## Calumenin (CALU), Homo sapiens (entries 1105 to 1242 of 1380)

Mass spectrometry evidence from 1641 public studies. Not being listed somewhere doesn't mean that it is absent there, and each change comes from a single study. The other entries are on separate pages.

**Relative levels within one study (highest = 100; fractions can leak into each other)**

* neural progenitor cells 100, induced pluripotent stem cells 48, cortical neurons 36
* hepatic stellate cells 100, liver sinusoidal endothelial cells 33, Kupffer cells 17, hepatocytes 14
* foreskin fibroblasts 100, embryoid bodies 18, induced pluripotent stem cells 16
* RKO cells 100, induced pluripotent stem cells 59, HT-29 cells 41
* foreskin fibroblasts 100, embryoid bodies 41, embryonic stem cells 30
* foreskin fibroblasts 100, embryoid bodies 34, embryonic stem cells 29
* SUP-B15 cells cell surface 100, TOM-1 cells cell surface 74, BV-173 cells cell surface 65, SEM cells cell surface 50, down to KOPN-8 cells cell surface 6
* NB4 cells 100, UT-7 cells 84, HL-60 cells 73, U-937 cells 72, down to SIG-M5 cells 17
* SK-MEL-3 cells 100, G-361 cells 69, RPMI-7951 cells 59, SH-4 cells 47, down to A375 cells 27
* TANOUE cells 100, COG-LL-355h cells 88, SEM cells 81, ALL-PO cells 79, down to TALL-104 cells 24
* SU.86.86 cells 100, TT cells 56, COR-L24 cells 33, KYSE-270 cells 26
* Hs 766T cells 100, PL45 cells 67, MIA PaCa-2 cells 52, AsPC-1 cells 46
* foreskin fibroblasts 100, 2102Ep cells 36, embryonic stem cells 29
* HFE cells 100, MKN cells 15, NUGC cells 8
* iPSC-derived endothelial cells 100, HUVEC 49, induced pluripotent stem cells 16
* SK-N-AS cells 100, HEK293T cells 31, CAL-33 cells 30, Jurkat cells 24
* RPE1 cells 100, U2OS cells 33, HCT116 cells 26, HEK293T cells 22
* SNU-387 cells 100, SNU-182 cells 31, Huh7 cells 30, PH5CH hepatocytes 26, down to HuH-1 cells 6
* SK-MEL-2 cells 100, NCI-H1975 cells 54, LPS141 cells 50, K562 cells 48, down to Jurkat cells 11
* cancer-associated fibroblasts culture medium 100, colorectal cancer cell lines culture medium 25, lung cancer cell lines culture medium 22, pancreatic cancer cell lines culture medium 19
* SW1990 cells 100, Panc 10.05 cells 60, AsPC-1 cells 56, PANC-1 cells 45, down to MIA PaCa-2 cells 35
* SNU-387 cells 100, SNU-182 cells 31, Huh7 cells 30, PH5CH-LTm cells 26, down to HuH-1 cells 6
* SH-SY5Y cells 100, NLF cells 68, NBL-S cells 31
* GIN31 cells 100, GIN8 cells 62, astrocytes 61, GIN28 cells 40
* GIN31 cells membranes 100, GIN8 cells membranes 49, GIN28 cells membranes 41, astrocytes membranes 28
* pancreatic stellate cells 100, PANC-1 and stellate cell co-culture 35, PANC-1 cells 16
* pancreatic stellate cells 100, PANC-1 and stellate cell co-culture 42, PANC-1 cells 22
* KURAMOCHI cells 100, OVSAHO cells 76, CaOV3 cells 41, IGROV1 cells 35, down to NIH:OVCAR-3 cells 10
* fractions of neural stem cells: cytosol 100, whole 96, nucleus 31
* MOLM-16 cells 100, K562 cells 85, NOMO-1 cells 25
* BT-549 cells 100, MDA-MB-231 cells 72, MCF10A cells 46
* distal colon 100, proximal colon 42, terminal ileum 36
* fractions of HEK293T cells: REEP5-positive ER membrane vesicles 100, microsomes 17, whole 5
* fractions of HEK293T cells: SEC61b-positive ER membrane vesicles 100, microsomes 24, whole 9
* fractions of MDA-MB-231 cells: motile vesicles 100, large extracellular vesicles 79, blebbisomes 54, small extracellular vesicles 5

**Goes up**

* 22Rv1 prostate cancer cells vs benign RWPE-1 cells, both in MEM — human 22Rv1 prostate cancer cells vs human RWPE-1 benign prostate epithelial cells — 2.1-fold (n=3)
* gemcitabine (20 nM, 24 h) vs untreated — human A375 melanoma cells — 1.6-fold (n=3)
* vemurafenib (24 h) vs untreated — human A375 melanoma cells — 1.5-fold (n=3)
* PRDX6 knockdown vs control siRNA, both with 4 Gy ionizing radiation — human A549 lung carcinoma cells — 1.6-fold (n=3)
* doxycycline-induced EWSR1-FLI1 knockdown vs untreated — human A673 Ewing sarcoma cells with doxycycline-inducible EWSR1-FLI1 shRNA — 3.4-fold (n=3)
* TGS1 knockdown vs control shRNA — human acute myeloid leukaemia cells — 3-fold (n=3)
* term vs second trimester gestation — extracellular vesicles isolated from human amniotic fluid — 2.8-fold (n=6)
* Crohn's disease affected area vs control — ascending colon biopsies from pediatric patients — 1.5-fold (n=32)
* ulcerative colitis affected area vs control — ascending colon biopsies from pediatric patients — 2.7-fold (n=30)
* ulcerative colitis affected area vs non-affected area — ascending colon biopsies from pediatric patients — 2-fold (n=9)
* EBV infection (7 days) vs uninfected — primary B cells isolated from human peripheral blood and cultured — 1.5-fold (n=3)
* EBV infection (14 days) vs uninfected — primary B cells isolated from human peripheral blood and cultured — 2-fold (n=3)
* EBV infection (28 days) vs uninfected — primary B cells isolated from human peripheral blood and cultured — 2.3-fold (n=3)
* 24 h after induction vs uninduced, both DMSO vehicle — chromatin fraction of human BLaER1 cells — 1.6-fold (n=3)
* ML-792 (SUMOi) vs DMSO, 24 h after induction — chromatin fraction of human BLaER1 cells — 1.6-fold (n=3)
* activated platelet-rich plasma vs platelet-poor plasma — blood plasma fractions of elderly patients after depletion of abundant proteins — 3.2-fold (n=32)
* BT-549 triple-negative breast cancer cells vs non-tumorigenic MCF-10A cells — human BT-549 breast cancer cells vs human MCF-10A breast epithelial cells — 2.2-fold (n=9)
* colorectal adenocarcinoma vs matched benign colonic mucosa — colorectal adenocarcinoma tissue of colorectal cancer patients vs colonic mucosa of colorectal cancer patients — 1.5-fold (n=15)
* L37AY40A mutant anastellin (30 µM, 24 h) vs untreated — conditioned basal media from primary human coronary artery smooth muscle cells — 3.4-fold (n=3)
* Torin plus ATR inhibitor vs Torin alone — cultured human cells (FamC set) — 1.5-fold (n=4)
* STM METTL3 inhibitor vs DMSO — cultured human cells — 1.5-fold (n=4)
* embryoid body differentiation vs undifferentiated stem cells — embryoid bodies differentiated from human H9 embryonic stem cells vs human H9 embryonic stem cells — 1.3-fold (n=3)
* 5 µM FRB44 vs untreated — patient-derived GNS166 glioma stem cells cultured as adherent neural stem cell cultures — 2.2-fold (n=4)
* 5 µM FRB56 vs untreated — patient-derived GNS166 glioma stem cells cultured as adherent neural stem cell cultures — 2.1-fold (n=4)
* IFNα2a vs untreated, in USP18 knockout — human HAP1 cells — 1.5-fold (n=3)
* gefitinib-resistant HCC827/GR vs parental HCC827 — human HCC827 lung adenocarcinoma cells — 1.5-fold (n=3)
* COX6B1 knockout vs wild type — human HEK293 cells — 1.9-fold (n=3)
* ATP5F1B knockout vs wild type — human HEK293 cells — 1.7-fold (n=3)
* chronic heat stress 39 °C for 4 days vs 37 °C, wild type — human HEK293T cells — 1.8-fold (n=3)
* chronic heat stress 39 °C for 4 days vs 37 °C, Hsp90α knockout — human HEK293T cells — 1.8-fold (n=3)
* chronic heat stress 39 °C for 1 day vs 37 °C, Hsp90β knockout — human HEK293T cells — 1.6-fold (n=3)
* chronic heat stress 39 °C for 4 days vs 37 °C, Hsp90β knockout — human HEK293T cells — 2.5-fold (n=3)
* 14 days on 2D polystyrene vs day 0 — CD34-positive hematopoietic stem cells from mobilized peripheral blood of healthy donors, expanded in vitro — 1.8-fold (n=4)
* 14 days on 3D PDMS scaffolds vs day 0 — CD34-positive hematopoietic stem cells from mobilized peripheral blood of healthy donors, expanded in vitro — 1.8-fold (n=4)
* high-dose deoxynivalenol vs DMSO vehicle — differentiated human HepaRG hepatocyte-like cells — 1.5-fold (n=4)
* day 12 of hepatogenic differentiation vs day 0 undifferentiated — human induced pluripotent stem cells undergoing hepatogenic differentiation — 2.7-fold (n=4)
* day 12 of HC3X differentiation vs day 0 undifferentiated — human induced pluripotent stem cells undergoing hepatogenic differentiation — 2.1-fold (n=4)
* day 20 of HC3X differentiation vs day 0 undifferentiated — human induced pluripotent stem cells undergoing hepatogenic differentiation — 1.5-fold (n=4)
* vaccinia virus infection (18 h) vs mock — human HFFF-TERT fibroblasts, cell-surface glycoprotein enrichment — 3.2-fold (n=2)
* ATRA (10 µM, 72 h) vs no ATRA, wild type — human HL-60 cells — 1.6-fold (n=2)
* 50 µM mitragynine (24 h) vs DMSO vehicle — human HT-29 colorectal adenocarcinoma cells — 1.8-fold (n=5)
* replicative senescent vs proliferative — NP-40-insoluble fraction of human IMR90 lung fibroblasts — 1.7-fold (n=4)
* induced hepatocytes vs iPSCs, both control — induced hepatocytes differentiated from human iPSCs in culture vs human induced pluripotent stem cells — 2.5-fold (n=5)
* day 2 vs day 0 of neuronal differentiation — H9 human embryonic stem cells differentiating into induced neurons by NGN2 induction — 1.3-fold (n=2)
* day 8 vs day 0 of neuronal differentiation — H9 human embryonic stem cells differentiating into induced neurons by NGN2 induction — 1.6-fold (n=2)
* day 10 vs day 0 of neuronal differentiation — H9 human embryonic stem cells differentiating into induced neurons by NGN2 induction — 1.6-fold (n=2)
* day 12 vs day 0 of neuronal differentiation — H9 human embryonic stem cells differentiating into induced neurons by NGN2 induction — 1.3-fold (n=2)
* ATG12 knockout vs wild type — human H9 embryonic stem cell-derived induced neurons at day 20 of differentiation — 1.7-fold (n=4)
* penta ER-phagy receptor knockout vs wild type — human H9 embryonic stem cell-derived induced neurons at day 20 of differentiation — 1.5-fold (n=4)
* day 60 vs day 5 of maturation, wild type — human iPSC-derived cardiomyocytes — 2.1-fold (n=3)
* day 60 vs day 5 of maturation, cTnC D65A mutant — human iPSC-derived cardiomyocytes — 2.1-fold (n=3)
* iPSC-derived endothelial cells (day 21) vs undifferentiated iPSCs — human iPSC-derived endothelial cells vs human induced pluripotent stem cells — 6.6-fold (n=3)
* day 17 of differentiation vs day 0 — human induced pluripotent stem cells differentiated into keratinocytes in culture — 1.8-fold (n=5)
* day 4 of differentiation vs day 0 iPSCs — human Ff-I01 iPSCs differentiated into hepatocyte-like cells in 2D culture — 1.3-fold (n=2)
* day 11 of differentiation vs day 0 iPSCs — human Ff-I01 iPSCs differentiated into hepatocyte-like cells in 2D culture — 1.5-fold (n=3)
* day 13 of differentiation vs day 0 iPSCs — human Ff-I01 iPSCs differentiated into hepatocyte-like cells in 2D culture — 3.3-fold (n=3)
* day 17 of differentiation vs day 0 iPSCs — human Ff-I01 iPSCs differentiated into hepatocyte-like cells in 2D culture — 5.4-fold (n=2)
* day 21 of differentiation vs day 0 iPSCs — human Ff-I01 iPSCs differentiated into hepatocyte-like cells in 2D culture — 3-fold (n=3)
* pitavastatin (24 h) vs DMSO, in BRAF-inhibitor resistant cells — human K029A melanoma cells — 1.7-fold (n=3)
* PMA vs untreated, in SNORD127-inactivated cells — human K562 cells with SNORD127 gene inactivated — 2-fold (n=3)
* PMA vs untreated, in SNORD91A-inactivated cells — human K562 cells with SNORD91A gene inactivated — 1.6-fold (n=4)
* ATP6V1E1 knockdown vs non-targeting control — lysosomes isolated by Lyso-IP from human K562 CRISPRi cells (total lysosomal extract) — 1.7-fold (n=3)
* TGF-β1 (24 h) vs untreated — culture medium of human kidney PDGFRβ+ mesenchymal cells — 2.1-fold (n=3)
* TGF-β1 (48 h) vs untreated — culture medium of human kidney PDGFRβ+ mesenchymal cells — 1.6-fold (n=3)
* TGF-β1 (72 h) vs untreated — culture medium of human kidney PDGFRβ+ mesenchymal cells — 1.8-fold (n=3)
* differentiation day 3 (72 h) vs proliferating myoblasts (day -1) — immortalized human KM155C25 skeletal muscle satellite cells — 1.3-fold (n=3)
* differentiation day 4 (96 h) vs proliferating myoblasts (day -1) — immortalized human KM155C25 skeletal muscle satellite cells — 1.5-fold (n=3)
* hepatocellular carcinoma tumor vs adjacent non-tumor tissue — liver tissue from patients with hepatocellular carcinoma — 1.5-fold (n=124)
* lymphocyte-rich hepatocellular carcinoma vs adjacent normal tissue — formalin-fixed paraffin-embedded liver tissue from patients with hepatocellular carcinoma — 1.7-fold (n=13)
* hepatocellular carcinoma tumor vs adjacent non-tumorous liver — immune cell-depleted cell pellets (tumor, hepatocyte and stromal cells) from liver tissue of patients with hepatocellular carcinoma — 2.8-fold (n=29)
* LNCaP prostate cancer cells vs benign RWPE-1 cells, both in MEM — human LNCaP prostate cancer cells vs human RWPE-1 benign prostate epithelial cells — 3.1-fold (n=3)
* 10 nM R1881 vs ethanol vehicle — human LNCaP cells grown in charcoal-stripped serum medium — 1.9-fold (n=3)
* compound T (48 h) vs DMSO — human LNCaP cells — 1.5-fold (n=3)
* idiopathic pulmonary fibrosis vs control — lung tissue biopsies from adult patients — 2-fold (n=11)
* lung adenocarcinoma vs matched adjacent normal lung — surgically resected lung tissue from lung adenocarcinoma patients — 1.9-fold (n=22)
* TGF-β1 vs untreated — conditioned medium of human LX-2 hepatic stellate cell line — 1.5-fold (n=4)
* M1 macrophages vs monocytes — monocyte-derived myeloid cells from healthy human blood donors vs monocytes from healthy human blood donors — 12-fold (n=3)
* M2 macrophages vs monocytes — monocyte-derived myeloid cells from healthy human blood donors vs monocytes from healthy human blood donors — 11-fold (n=3)
* TGF-β1 (10 days) vs untreated — human MCF10A cells — 3-fold (n=2)
* co-culture with neural progenitor cells vs spheroids alone — human MCF-7 breast cancer cells FACS-sorted from 3D spheroids — 1.9-fold (n=4)
* palbociclib (7 days) vs DMSO, in serum-containing medium — human MDA-MB-231 breast cancer cells — 2.3-fold (n=2)
* palbociclib (7 days) vs DMSO, serum-free medium for the last 24 h — human MDA-MB-231 breast cancer cells — 2.3-fold (n=3)
* palbociclib (7 days) vs DMSO — serum-free culture medium of human MDA-MB-231 breast cancer cells — 1.4-fold (n=3)
* MDA-MB-231 triple-negative breast cancer cells vs non-tumorigenic MCF-10A cells — human MDA-MB-231 breast cancer cells vs human MCF-10A breast epithelial cells — 1.6-fold (n=9)
* doxycycline-induced EWSR1-FLI1 knockdown vs untreated — human MHH-ES-1 Ewing sarcoma cells with doxycycline-inducible EWSR1-FLI1 shRNA — 1.7-fold (n=3)
* E14 (1 µM, 18 h) vs DMSO — human MM.1S multiple myeloma cells — 2-fold (n=4)
* neural progenitor cells vs pluripotent stem cells — neural progenitor cells differentiated from human induced pluripotent stem cells vs human induced pluripotent stem cells — 2.1-fold (n=6)
* doxycycline-induced CDS2 knockout vs DMSO vehicle — human OMM2.5 uveal melanoma cells expressing Cas9 with a doxycycline-inducible CDS2 sgRNA — 1.7-fold (n=3)
* JWJ-01-306 (5 days) vs DMSO — human pancreatic ductal adenocarcinoma cells — 2.3-fold (n=3)
* sotorasib plus JWJ-01-306 vs sotorasib alone (5 days) — human pancreatic ductal adenocarcinoma cells — 2.1-fold (n=3)
* 5 uM brequinar (24 h) vs DMSO — human PaTu-8988T pancreatic cancer cells — 1.7-fold (n=3)
* long-term zinc treatment vs untreated — human PC-3 prostate cancer cells — 1.9-fold (n=3)
* PC3 prostate cancer cells vs benign RWPE-1 cells, both in MEM — human PC3 prostate cancer cells vs human RWPE-1 benign prostate epithelial cells — 6-fold (n=3)
* cisplatin-induced drug-resistant cells vs parental — single human PC3 prostate cancer cells — quantified only in Drug-resistant (n=72)
* IL-1β priming vs unprimed — conditioned medium of placenta-derived mesenchymal stromal cells from human donors — 1.8-fold (n=3)
* doxycycline-induced EWSR1-FLI1 knockdown vs untreated — human POE Ewing sarcoma cells with doxycycline-inducible EWSR1-FLI1 shRNA — 1.5-fold (n=3)
* day 8 vs day 0 of neuronal induction, 2D culture — human ReNcell neural stem cells differentiated into neurons — 1.5-fold (n=2)
* day 18 vs day 0 of neuronal induction, 2D culture — human ReNcell neural stem cells differentiated into neurons — 1.4-fold (n=2)
* day 8 vs day 0 of neuronal induction, 3D culture — human ReNcell neural stem cells differentiated into neurons — 1.3-fold (n=2)
* 12 h after enzymatic dissociation vs undissociated monolayer — human induced pluripotent stem cell-derived retinal pigment epithelium monolayers — 1.3-fold (n=3)
* 48 h after enzymatic dissociation vs undissociated monolayer — human induced pluripotent stem cell-derived retinal pigment epithelium monolayers — 1.3-fold (n=3)
* doxycycline-induced EWSR1-FLI1 knockdown vs untreated — human RH-1 Ewing sarcoma cells with doxycycline-inducible EWSR1-FLI1 shRNA — 1.5-fold (n=3)
* vemurafenib-resistant vs vemurafenib-sensitive parental cells — human RKO colon carcinoma cells — 2-fold (n=7)